Tmem214, Transmembrane protein 214, Rattus norvegicus

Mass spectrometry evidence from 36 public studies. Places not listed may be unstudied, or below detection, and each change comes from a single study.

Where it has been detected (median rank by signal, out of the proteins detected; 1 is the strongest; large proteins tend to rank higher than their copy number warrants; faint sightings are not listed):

- submandibular gland: no. 670 of 4700 (1 study)
- RCS cells: no. 820 of 3400 (1 study)
- R28 cells: no. 950 of 4200 (1 study)
- prostate: no. 1100 of 3900 (1 study)
- astrocytes: no. 1400 of 3700 (1 study)
- INS-1 832/13 cells: no. 1300 of 3200 (1 study)
- primitive heart tube: no. 2100 of 7100 (1 study)
- NR8383 cells: no. 2100 of 6000 (1 study)
- kidney tubules: no. 2100 of 5900 (1 study)
- cardiomyocyte-neuron co-culture: no. 1400 of 2500 (1 study)
- liver: no. 1700 of 3500 (10 studies, middle half 1400 to 2100)
- heart primordium: no. 2600 of 7200 (1 study)
- glomerulus: no. 2400 of 6200 (1 study)
- bone marrow mesenchymal stromal cells: no. 2800 of 7300 (1 study)
- atrial cardiomyocytes: no. 2200 of 4400 (1 study)
- cardiomyocytes: no. 2400 of 5500 (1 study)
- INS-1E cells: no. 3600 of 10000 (1 study)
- cultured neuronal cells: no. 2900 of 6300 (1 study)
- Sertoli cells: no. 2500 of 4400 (1 study)
- neurointermediate lobe of pituitary: no. 3400 of 7400 (2 studies, 2400 to 4300)
- frontal cortex: no. 3500 of 6700 (1 study)
- heart: no. 3500 of 6700 (1 study)
- hippocampus: no. 3900 of 7300 (2 studies, 3000 to 4800)
- cortical neurons: no. 3200 of 4700 (1 study)
- kidney: no. 4100 of 7600 (2 studies, 3500 to 4700)

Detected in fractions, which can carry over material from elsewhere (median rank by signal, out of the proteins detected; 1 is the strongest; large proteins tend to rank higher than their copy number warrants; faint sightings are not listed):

- L6 myoblasts, membranes: no. 160 of 6200 (1 study)
- INS-1E cells, nucleus: no. 2000 of 9300 (1 study)
- INS-1E cells, membranes: no. 2000 of 9300 (1 study)

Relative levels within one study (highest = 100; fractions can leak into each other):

- fractions of INS-1E cells: nucleus 100, membranes 83, whole 37

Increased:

- colonic epithelial cells isolated from male Wistar Munich rats | bile acid diet (1% w/w, 10 days) vs control diet | 1.3× (n=5)

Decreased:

- membrane-enriched fraction of rat L6 myoblast cell line differentiated into myotubes | 3 days of differentiation vs undifferentiated myoblasts | 1.6× (n=3)
- membrane-enriched fraction of rat L6 myoblast cell line differentiated into myotubes | 7-day myotubes vs undifferentiated myoblasts | 2.6× (n=3)

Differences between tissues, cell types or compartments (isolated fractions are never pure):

- Rattus norvegicus INS-1E cells | membrane fraction vs total lysate | 1.8× higher (n=3)
- Rattus norvegicus INS-1E cells | nucleus vs total lysate | 2.5× higher (n=3)
- Rattus norvegicus | testis vs liver, both fresh frozen | 5.1× lower (n=4)